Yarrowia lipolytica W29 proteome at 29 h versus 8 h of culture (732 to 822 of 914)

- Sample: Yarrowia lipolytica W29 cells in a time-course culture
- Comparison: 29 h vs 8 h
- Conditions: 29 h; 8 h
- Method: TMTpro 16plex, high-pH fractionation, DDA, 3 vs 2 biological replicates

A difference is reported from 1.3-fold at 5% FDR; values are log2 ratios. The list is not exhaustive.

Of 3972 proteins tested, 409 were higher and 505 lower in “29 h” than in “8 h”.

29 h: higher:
{"id": "YALI_ATCC20460_F005440.1", "protein name": "Note:Similar to EXOC6B Exocyst complex component 6B (Homo sapiens)", "log2 ratio": "+0.4"}
{"id": "YALI_ATCC20460_C006320.1", "protein name": "Note:Protein of unknown function", "log2 ratio": "+0.4"}
{"id": "SAC1", "protein name": "Note:Similar to SAC1 Phosphatidylinositol-3-phosphatase SAC1 (Saccharomyces cerevisiae (strain ATCC 204508 / S288c))", "log2 ratio": "+0.4"}
{"id": "YALI_ATCC20460_F001080.1", "protein name": "Note:Similar to mug89 Phospholipid-transporting ATPase accessory subunit mug89 (Schizosaccharomyces pombe (strain 972 / ATCC 24843))", "log2 ratio": "+0.4"}
{"id": "YALI_ATCC20460_F004680.1", "protein name": "Note:Protein of unknown function", "log2 ratio": "+0.4"}
{"id": "SEC61", "protein name": "Note:Similar to SEC61 Protein transport protein SEC61 subunit alpha (Yarrowia lipolytica (strain CLIB 122 / E 150))", "log2 ratio": "+0.4"}
{"id": "YALI_ATCC20460_B000790.1", "protein name": "Note:Protein of unknown function", "log2 ratio": "+0.4"}
{"id": "YALI_ATCC20460_A001920.1", "protein name": "Note:Similar to PRB1 Cerevisin (Saccharomyces cerevisiae (strain ATCC 204508 / S288c))", "log2 ratio": "+0.4"}
{"id": "YALI_ATCC20460_D004800.1", "protein name": "Note:Similar to GRP2 Putative NADPH-dependent methylglyoxal reductase GRP2 (Candida albicans (strain SC5314 / ATCC MYA-2876))", "log2 ratio": "+0.4"}
{"id": "YALI_ATCC20460_F008850.1", "protein name": "Note:Similar to SPAC19G12.05 Uncharacterized mitochondrial carrier C19G12.05 (Schizosaccharomyces pombe (strain 972 / ATCC 24843))", "log2 ratio": "+0.4"}
{"id": "YALI_ATCC20460_D011230.1", "protein name": "Note:Similar to PEX23 Peroxisomal membrane protein PEX23 (Ogataea parapolymorpha (strain ATCC 26012 / BCRC 20466 / JCM 22074 / NRRL Y-7560 / DL-1))", "log2 ratio": "+0.4"}
{"id": "YALI_ATCC20460_B009000.1", "protein name": "Note:Similar to ryh1 GTP-binding protein ryh1 (Schizosaccharomyces pombe (strain 972 / ATCC 24843))", "log2 ratio": "+0.4"}
{"id": "YALI_ATCC20460_A001090.1", "protein name": "Note:Similar to arc2 Actin-related protein 2/3 complex subunit 2 (Schizosaccharomyces pombe (strain 972 / ATCC 24843))", "log2 ratio": "+0.4"}
{"id": "YALI_ATCC20460_F005590.1", "protein name": "Note:Similar to RQC2 Ribosome quality control complex subunit 2 (Saccharomyces cerevisiae (strain ATCC 204508 / S288c))", "log2 ratio": "+0.4"}
{"id": "YALI_ATCC20460_D003330.1", "protein name": "Note:Similar to ypt-1 GTP-binding protein ypt1 (Neurospora crassa (strain ATCC 24698 / 74-OR23-1A / CBS 708.71 / DSM 1257 / FGSC 987))", "log2 ratio": "+0.4"}
{"id": "YALI_ATCC20460_F013300.1", "protein name": "Note:Similar to OXA1 Mitochondrial inner membrane protein OXA1 (Saccharomyces cerevisiae (strain ATCC 204508 / S288c))", "log2 ratio": "+0.4"}
{"id": "YALI_ATCC20460_F008060.1", "protein name": "Note:Protein of unknown function", "log2 ratio": "+0.4"}
{"id": "YALI_ATCC20460_F006610.1", "protein name": "Note:Similar to SGT1 Protein SGT1 (Saccharomyces cerevisiae (strain ATCC 204508 / S288c))", "log2 ratio": "+0.4"}
{"id": "YALI_ATCC20460_E008460.1", "protein name": "Note:Similar to URC4 Uracil catabolism protein 4 (Lachancea kluyveri)", "log2 ratio": "+0.4"}
{"id": "YALI_ATCC20460_E012080.1", "protein name": "Note:Similar to AGM1 Phosphoacetylglucosamine mutase (Candida albicans)", "log2 ratio": "+0.4"}
{"id": "YALI_ATCC20460_F011830.1", "protein name": "Note:Similar to GRXC6 Glutaredoxin-C6 (Oryza sativa subsp. japonica)", "log2 ratio": "+0.4"}
{"id": "YALI_ATCC20460_E014300.1", "protein name": "Note:Similar to DRS2 Phospholipid-transporting ATPase DRS2 (Saccharomyces cerevisiae (strain ATCC 204508 / S288c))", "log2 ratio": "+0.4"}
{"id": "YALI_ATCC20460_E013130.1", "protein name": "Note:Similar to SPCC1672.09 Probable lipase C1672.09 (Schizosaccharomyces pombe (strain 972 / ATCC 24843))", "log2 ratio": "+0.4"}
{"id": "YALI_ATCC20460_F009380.1", "protein name": "Note:Similar to SKG3 Protein SKG3 (Saccharomyces cerevisiae (strain ATCC 204508 / S288c))", "log2 ratio": "+0.4"}
{"id": "YALI_ATCC20460_D001410.1", "protein name": "Note:Similar to vps74 Vacuolar protein sorting-associated protein 74 (Schizosaccharomyces pombe (strain 972 / ATCC 24843))", "log2 ratio": "+0.4"}
{"id": "YALI_ATCC20460_E002860.1", "protein name": "Note:Similar to TKL1 Transketolase (Kluyveromyces lactis (strain ATCC 8585 / CBS 2359 / DSM 70799 / NBRC 1267 / NRRL Y-1140 / WM37))", "log2 ratio": "+0.4"}
{"id": "YALI_ATCC20460_E011370.1", "protein name": "Note:Similar to HSP104 Heat shock protein 104 (Saccharomyces cerevisiae (strain ATCC 204508 / S288c))", "log2 ratio": "+0.4"}
{"id": "TIM50", "protein name": "Note:Similar to TIM50 Mitochondrial import inner membrane translocase subunit TIM50 (Yarrowia lipolytica (strain CLIB 122 / E 150))", "log2 ratio": "+0.4"}
{"id": "YALI_ATCC20460_B002050.1", "protein name": "Note:Protein of unknown function", "log2 ratio": "+0.4"}
{"id": "YALI_ATCC20460_B006580.1", "protein name": "Note:Similar to STT3 Dolichyl-diphosphooligosaccharide--protein glycosyltransferase subunit STT3 (Saccharomyces cerevisiae (strain ATCC 204508 / S288c))", "log2 ratio": "+0.4"}
{"id": "YALI_ATCC20460_C002470.1", "protein name": "Note:Similar to SIS2 Protein SIS2 (Candida tropicalis)", "log2 ratio": "+0.4"}
{"id": "YALI_ATCC20460_B000900.1", "protein name": "Note:Similar to VTI1 t-SNARE VTI1 (Saccharomyces cerevisiae (strain ATCC 204508 / S288c))", "log2 ratio": "+0.4"}
{"id": "YALI_ATCC20460_B002860.1", "protein name": "Note:Similar to IRA2 Inhibitory regulator protein IRA2 (Saccharomyces cerevisiae (strain ATCC 204508 / S288c))", "log2 ratio": "+0.4"}
{"id": "YALI_ATCC20460_B001190.1", "protein name": "Note:Similar to PAM17 Presequence translocated-associated motor subunit PAM17, mitochondrial (Yarrowia lipolytica (strain CLIB 122 / E 150))", "log2 ratio": "+0.4"}
{"id": "YALI_ATCC20460_C004860.1", "protein name": "Note:Similar to nca2 Nuclear control of ATPase protein 2 (Schizosaccharomyces pombe (strain 972 / ATCC 24843))", "log2 ratio": "+0.4"}
{"id": "YALI_ATCC20460_B004750.1", "protein name": "Note:Protein of unknown function", "log2 ratio": "+0.4"}
{"id": "YALI_ATCC20460_F012530.1", "protein name": "Note:Protein of unknown function", "log2 ratio": "+0.4"}
{"id": "YALI_ATCC20460_B001730.1", "protein name": "Note:Similar to PHO88 SRP-independent targeting protein 3 (Saccharomyces cerevisiae (strain ATCC 204508 / S288c))", "log2 ratio": "+0.4"}
{"id": "YALI_ATCC20460_C008760.1", "protein name": "Note:Similar to ERV2 FAD-linked sulfhydryl oxidase ERV2 (Saccharomyces cerevisiae (strain ATCC 204508 / S288c))", "log2 ratio": "+0.4"}
{"id": "YALI_ATCC20460_D000060.1", "protein name": "Note:Protein of unknown function", "log2 ratio": "+0.4"}
{"id": "RYL1", "protein name": "Note:Similar to RYL1 Ras-like GTP-binding protein RYL1 (Yarrowia lipolytica (strain CLIB 122 / E 150))", "log2 ratio": "+0.4"}
{"id": "YALI_ATCC20460_B009560.1", "protein name": "Note:Similar to PAO4 Polyamine oxidase 4 (Oryza sativa subsp. japonica)", "log2 ratio": "+0.4"}
{"id": "YALI_ATCC20460_B009550.1", "protein name": "Note:Similar to VTC1 Vacuolar transporter chaperone complex subunit 1 (Saccharomyces cerevisiae (strain ATCC 204508 / S288c))", "log2 ratio": "+0.4"}
{"id": "YALI_ATCC20460_F005240.1", "protein name": "Note:Similar to HSP78 Heat shock protein 78, mitochondrial (Candida albicans (strain SC5314 / ATCC MYA-2876))", "log2 ratio": "+0.4"}

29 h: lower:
{"id": "PAM18", "description": "Note:Similar to PAM18 Mitochondrial import inner membrane translocase subunit TIM14 (Yarrowia lipolytica (strain CLIB 122 / E 150))", "log2 ratio": -0.5}
{"id": "YALI_ATCC20460_B004560.1", "description": "Note:Similar to SPCC126.12 Protein NIF3 homolog (Schizosaccharomyces pombe (strain 972 / ATCC 24843))", "log2 ratio": -0.5}
{"id": "YALI_ATCC20460_F012620.1", "description": "Note:Similar to ERG13 Hydroxymethylglutaryl-CoA synthase (Saccharomyces cerevisiae (strain ATCC 204508 / S288c))", "log2 ratio": -0.5}
{"id": "YALI_ATCC20460_C006350.1", "description": "Note:Similar to MRPL28 Large ribosomal subunit protein mL40 (Saccharomyces cerevisiae (strain ATCC 204508 / S288c))", "log2 ratio": -0.5}
{"id": "YALI_ATCC20460_A004090.1", "description": "Note:Similar to ASN2 Asparagine synthetase [glutamine-hydrolyzing] 2 (Saccharomyces cerevisiae (strain ATCC 204508 / S288c))", "log2 ratio": -0.5}
{"id": "YALI_ATCC20460_F006790.1", "description": "Note:Similar to KRS1 Lysine--tRNA ligase, cytoplasmic (Saccharomyces cerevisiae (strain ATCC 204508 / S288c))", "log2 ratio": -0.5}
{"id": "YALI_ATCC20460_E013120.1", "description": "Note:Similar to RPL33B Large ribosomal subunit protein eL33B (Saccharomyces cerevisiae (strain ATCC 204508 / S288c))", "log2 ratio": -0.5}
{"id": "YALI_ATCC20460_A004540.1", "description": "Note:Similar to SPAC18B11.09c Putative acetyltransferase C18B11.09c (Schizosaccharomyces pombe (strain 972 / ATCC 24843))", "log2 ratio": -0.5}
{"id": "YALI_ATCC20460_B000390.1", "description": "Note:Similar to tif211 Eukaryotic translation initiation factor 2 subunit alpha (Schizosaccharomyces pombe (strain 972 / ATCC 24843))", "log2 ratio": -0.5}
{"id": "YALI_ATCC20460_F010020.1", "description": "Note:Similar to Aldh3a1 Aldehyde dehydrogenase, dimeric NADP-preferring (Rattus norvegicus)", "log2 ratio": -0.5}
{"id": "YALI_ATCC20460_C002350.1", "description": "Note:Similar to SCL1 Proteasome subunit alpha type-1 (Saccharomyces cerevisiae (strain ATCC 204508 / S288c))", "log2 ratio": -0.5}
{"id": "YALI_ATCC20460_D008770.1", "description": "Note:Similar to IMH3 Inosine-5'-monophosphate dehydrogenase (Candida albicans (strain SC5314 / ATCC MYA-2876))", "log2 ratio": -0.5}
{"id": "YALI_ATCC20460_F010520.1", "description": "Note:Similar to PRS3 Ribose-phosphate pyrophosphokinase 3 (Saccharomyces cerevisiae (strain ATCC 204508 / S288c))", "log2 ratio": -0.5}
{"id": "YALI_ATCC20460_E011620.1", "description": "Note:Protein of unknown function", "log2 ratio": -0.5}
{"id": "YALI_ATCC20460_E009460.1", "description": "Note:Similar to MCI4 NADH dehydrogenase [ubiquinone] 1 alpha subcomplex subunit MCI4 (Candida albicans (strain SC5314 / ATCC MYA-2876))", "log2 ratio": -0.5}
{"id": "YALI_ATCC20460_F007440.1", "description": "Note:Similar to DUG1 Cys-Gly metallodipeptidase DUG1 (Candida albicans (strain SC5314 / ATCC MYA-2876))", "log2 ratio": -0.5}
{"id": "YALI_ATCC20460_C009380.1", "description": "Note:Similar to HMO1 High mobility group protein 1 (Saccharomyces cerevisiae (strain ATCC 204508 / S288c))", "log2 ratio": -0.5}
{"id": "YALI_ATCC20460_A006540.1", "description": "Note:Protein of unknown function", "log2 ratio": -0.5}
{"id": "YALI_ATCC20460_F005810.1", "description": "Note:Similar to RPA190 DNA-directed RNA polymerase I subunit RPA190 (Saccharomyces cerevisiae (strain ATCC 204508 / S288c))", "log2 ratio": -0.5}
{"id": "YALI_ATCC20460_E012530.1", "description": "Note:Similar to TRM1 tRNA (guanine(26)-N(2))-dimethyltransferase, mitochondrial (Saccharomyces cerevisiae (strain ATCC 204508 / S288c))", "log2 ratio": -0.5}
{"id": "YALI_ATCC20460_E009900.1", "description": "Note:Similar to MP3 Probable steroid-binding protein 3 (Arabidopsis thaliana)", "log2 ratio": -0.5}
{"id": "YALI_ATCC20460_D006650.1", "description": "Note:Similar to FRS2 Phenylalanine--tRNA ligase alpha subunit (Saccharomyces cerevisiae (strain ATCC 204508 / S288c))", "log2 ratio": -0.5}
{"id": "PXR1", "description": "Note:Similar to PXR1 Protein PXR1 (Yarrowia lipolytica (strain CLIB 122 / E 150))", "log2 ratio": -0.5}
{"id": "YALI_ATCC20460_E009680.1", "description": "Note:Similar to RPL30 Large ribosomal subunit protein eL30 (Yarrowia lipolytica (strain CLIB 122 / E 150))", "log2 ratio": -0.5}
{"id": "CCS1", "description": "Note:Similar to CCS1 Superoxide dismutase 1 copper chaperone (Yarrowia lipolytica (strain CLIB 122 / E 150))", "log2 ratio": -0.5}
{"id": "YALI_ATCC20460_C000080.1", "description": "Note:Similar to ILV2 Acetolactate synthase catalytic subunit, mitochondrial (Saccharomyces cerevisiae (strain ATCC 204508 / S288c))", "log2 ratio": -0.5}
{"id": "YALI_ATCC20460_E006930.1", "description": "Note:Protein of unknown function", "log2 ratio": -0.5}
{"id": "YALI_ATCC20460_E001140.1", "description": "Note:Similar to OXP1 5-oxoprolinase (Saccharomyces cerevisiae (strain ATCC 204508 / S288c))", "log2 ratio": -0.5}
{"id": "ARX1", "description": "Note:Similar to ARX1 Probable metalloprotease ARX1 (Yarrowia lipolytica (strain CLIB 122 / E 150))", "log2 ratio": -0.5}
{"id": "YALI_ATCC20460_F004090.1", "description": "Note:Similar to ups1 Uroporphyrinogen-III synthase (Schizosaccharomyces pombe (strain 972 / ATCC 24843))", "log2 ratio": -0.5}
{"id": "SRP54", "description": "Note:Similar to SRP54 Signal recognition particle subunit SRP54 (Yarrowia lipolytica (strain CLIB 122 / E 150))", "log2 ratio": -0.5}
{"id": "YALI_ATCC20460_F002400.1", "description": "Note:Similar to RPB3 DNA-directed RNA polymerase II subunit RPB3 (Saccharomyces cerevisiae (strain ATCC 204508 / S288c))", "log2 ratio": -0.5}
{"id": "YALI_ATCC20460_F004190.1", "description": "Note:Similar to EFB1 Elongation factor 1-beta (Candida albicans (strain WO-1))", "log2 ratio": -0.5}
{"id": "YALI_ATCC20460_C002910.1", "description": "Note:Similar to SPAC521.03 NADP-dependent 3-hydroxy acid dehydrogenase (Schizosaccharomyces pombe (strain 972 / ATCC 24843))", "log2 ratio": -0.5}
{"id": "YALI_ATCC20460_A006530.1", "description": "Note:Similar to cdc31 Cell division control protein 31 (Schizosaccharomyces pombe (strain 972 / ATCC 24843))", "log2 ratio": -0.5}
{"id": "YALI_ATCC20460_A005610.1", "description": "Note:Similar to mal3 Microtubule integrity protein mal3 (Schizosaccharomyces pombe (strain 972 / ATCC 24843))", "log2 ratio": -0.5}
{"id": "YALI_ATCC20460_D001010.1", "description": "Note:Similar to ILV1 Threonine dehydratase, mitochondrial (Blastobotrys adeninivorans)", "log2 ratio": -0.5}
{"id": "YALI_ATCC20460_E004420.1", "description": "Note:Similar to YALI0E10571g Lipoyl synthase, mitochondrial (Yarrowia lipolytica (strain CLIB 122 / E 150))", "log2 ratio": -0.5}
{"id": "YALI_ATCC20460_D002610.1", "description": "Note:Similar to PRE7 Proteasome subunit beta type-6 (Saccharomyces cerevisiae (strain ATCC 204508 / S288c))", "log2 ratio": -0.5}
{"id": "YALI_ATCC20460_D002790.1", "description": "Note:Similar to tim13 Mitochondrial import inner membrane translocase subunit tim13 (Schizosaccharomyces pombe (strain 972 / ATCC 24843))", "log2 ratio": -0.5}
{"id": "YALI_ATCC20460_D010670.1", "description": "Note:Similar to ALD4 Potassium-activated aldehyde dehydrogenase, mitochondrial (Saccharomyces cerevisiae (strain ATCC 204508 / S288c))", "log2 ratio": -0.5}
{"id": "YALI_ATCC20460_B008830.1", "description": "Note:Similar to vgl1 Vigilin 1 (Schizosaccharomyces pombe (strain 972 / ATCC 24843))", "log2 ratio": -0.5}
{"id": "YALI_ATCC20460_F005960.1", "description": "Note:Similar to SPCC1827.05c Uncharacterized RNA-binding protein C1827.05c (Schizosaccharomyces pombe (strain 972 / ATCC 24843))", "log2 ratio": -0.5}
{"id": "YALI_ATCC20460_B003360.1", "description": "Note:Similar to LHS1 Heat shock protein 70 homolog LHS1 (Saccharomyces cerevisiae (strain ATCC 204508 / S288c))", "log2 ratio": -0.5}
{"id": "YALI_ATCC20460_B006090.1", "description": "Note:Similar to ADE4 Amidophosphoribosyltransferase (Lachancea kluyveri)", "log2 ratio": -0.5}
{"id": "YALI_ATCC20460_A005260.1", "description": "Note:Similar to TMA20 Translation machinery-associated protein 20 (Saccharomyces cerevisiae (strain ATCC 204508 / S288c))", "log2 ratio": -0.5}
{"id": "YALI_ATCC20460_D008540.1", "description": "Note:Similar to SPAC20G4.01 ABC transporter domain-containing protein C20G4.01 (Schizosaccharomyces pombe (strain 972 / ATCC 24843))", "log2 ratio": -0.5}